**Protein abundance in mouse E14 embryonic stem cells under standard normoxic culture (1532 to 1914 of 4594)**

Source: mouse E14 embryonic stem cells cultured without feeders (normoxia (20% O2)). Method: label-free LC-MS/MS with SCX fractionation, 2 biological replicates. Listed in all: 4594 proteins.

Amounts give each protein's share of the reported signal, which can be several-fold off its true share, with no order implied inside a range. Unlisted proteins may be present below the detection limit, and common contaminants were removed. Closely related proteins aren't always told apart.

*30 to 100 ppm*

  Aamp
  Acaa2
  Acot9/Acot10
  Aen
  Afg3l2
  Agfg1
  Agk
  Ago2
  Ahcyl1
  Ak1
  Alpl
  Ankrd17
  Ap2a1
  Aqr
  Arhgap1
  Armc10
  Arpc5l
  Atad1
  Atad2
  Atg2a
  Atp1b3
  Atp5mk
  Atp6v1e1
  Atp6v1f
  Atp6v1g1
  Atp6v1h
  Atxn2
  Aurkb
  Bacc1
  Bckdhb
  Bptf
  Brd2
  Brd3
  Bsg
  Btaf1
  Bub1b
  Carm1
  Carnmt1
  Cat
  Ccdc12
  Ccdc124
  Ccdc25
  Cdc123
  Cdc27
  Cdc40
  Cdc42
  Cdca2
  Cdk7
  Cenpf
  Chaf1a
  Chaf1b
  Champ1
  Chchd10
  Chmp5
  Cip2a
  Cit
  Clasp1
  Cobl
  Coil
  Cops7a
  Cops8
  Copz1
  Cox6c
  Cpox
  Crebbp
  Crk
  Crnkl1
  Cryz
  Csrp1
  Cstb
  Cstf3
  Ctdp1
  Cwf19l1
  Cyb5a
  Cyb5b
  Cyfip1
  Cyp51a1
  Czib
  Dap3
  Dbr1
  Dcaf1
  Dctn4
  Ddah1
  Ddx10
  Ddx52
  Ddx54
  Dera
  Dhx30
  Dhx37
  Diaph3
  Dnaja3
  Dnajb1
  Dnajb11
  Dpysl2
  Drg2
  Dusp9
  E2f4
  Ecpas
  Edc3
  Eef1e1
  Ehd4
  Eif1ad
  Eif2b4
  Eif2s3y
  Elavl2/Elavl4
  Elob
  Emd
  Eml4
  Enpp3
  Eny2
  Epcam
  Ercc6l
  Erlin2
  Esco2
  Exosc2
  Exosc5
  Exosc7
  Exosc8
  Exosc9
  Ezh2
  Faf1
  Fam98a
  Fcf1
  Fkbp2
  Fkbp5
  Fkbp9
  Fmr1
  Fnta
  Frg1
  G6pdx
  Gabpa
  Galk1
  Gatd3
  Gcat
  Gcc2
  Gdi1
  Gemin4
  Gfus
  Gins2
  Glg1
  Gls
  Gnpnat1
  Golga2
  Gpt2
  Grsf1
  Gtf2b
  Gtf2f2
  Gtpbp1
  Gtse1
  Guk1
  Hdac2
  Hexim1
  Hmox2
  Hook1
  Hpf1
  Igbp1
  Ints3
  Ints9
  Ipo4
  Ireb2
  Irf2bpl
  Isg20l2
  Isy1
  Isyna1
  Iws1
  Jmjd1c
  Jup
  Kat7
  Kif15
  Kif2a
  Kif4
  Kpna1
  Lamtor1
  Las1l
  Lmna
  LRWD1
  Lsm14b
  Lsm4
  Lsm8
  Luzp1
  Lzic
  Mapk3
  Mfap1b/Mfap1a
  Mme
  Mnat1
  Mov10
  Mpi
  Mpst
  Mre11
  Mrpl21
  Mrps22
  Mrps25
  Mrps35
  Msi2
  Msn
  Mvp
  Myo1b
  Naxe
  Ndufb9
  Ndufs4
  Ndufv2
  Nelfe
  Nfatc2ip
  Nfyc
  Niban2
  Nif3l1
  Noc3l
  Noc4l
  Nol11
  Nol7
  Nop53
  Nosip
  Nras
  Nucb1
  Nudcd3
  Nup35
  Nup37
  Nup43
  Nup85
  Odc1
  Ogdhl
  Orc1
  Pak4
  Pck2
  Pcm1
  Pcnt
  Pdcd6
  Pdlim5
  Pds5b
  Pepd
  Pgp
  Phc1
  Phf6
  Pitpna
  Plcb3
  Pls3
  Pmm2
  Pmpcb
  Pnpt1
  Pogz
  Pola2
  Pold1
  Pole3
  Polr1b
  Polr1e
  Polr1g
  Polr2g
  Polr2j
  Polr2l
  Pomp
  Pou2f1
  Ppan
  Ppie
  Ppil3
  Ppp1cb
  Ppp4c
  Prim2
  Prmt3
  Prp4k
  Prrc2b
  Pspc1
  Ptcd3
  Ptpa
  Ptpn23
  Ptrh2
  Pus1
  Pus10
  Pwp2
  Pycard
  Q6PIU9 (Uncharacterized protein FLJ45252 homolog)
  Q91V76 (Ester hydrolase C11orf54 homolog)
  Qser1
  Rab8a
  Rab9a
  Rad50
  Rbbp6
  Rbbp9
  Rbm10
  Rbm15
  Rbpms2
  Rcor2
  Rfc3
  Rida
  Rnf114
  Rnf126
  Rnf2
  Rpl22l1
  Rprd1a
  Rsf1
  Rsrc2
  Rwdd1
  Rybp
  Sap18
  Sap30bp
  Sar1b/Sar1a
  Scaf11
  Scamp3
  Scp2
  Scpep1
  Sde2
  Sec23ip
  Seh1l
  Serpinh1
  Setdb1
  Skt
  Slc25a13
  Slc39a10
  Slx9
  Smarcb1
  Smn1
  Smpd4
  Sms
  Smyd5
  Snap23
  Snrnp27
  Snx1
  Srpra
  Srprb
  Srsf9
  Stat3
  Stau1
  Strn3
  Sugp1
  Surf2
  Surf6
  Taf7
  Taf9
  Tasor
  Tbl1x
  Tbrg4
  Tet1
  Tex10
  Tfam
  Tfdp1
  Timeless
  Tiprl
  Tle4/Tle1
  Tmem263
  Tmod3
  Tnpo2
  Tnpo3
  Tomm20
  Tomm22
  Tpd52l2
  Tpm1
  Trmt10c
  Trmt5
  Trmt6
  Ttc1
  Ttc27
  Tubg1/Tubg2
  Twf2
  Txlna
  Txndc12
  Txndc9
  Ube2z
  Ubqln2
  Ufd1
  Ugdh
  Unc45a
  Ung
  Uqcrq
  Uri1
  Urod
  Usp19
  Usp4
  Utp3
  Vasp
  Vat1
  Virma
  Washc2
  Wdr18
  Wdr77
  Wdr82
  Wtap
  Xpo7
  Xrcc1
  Xrcc6
  Zfp57
  Zmat2
  Zng1
  Znhit6
  Zscan10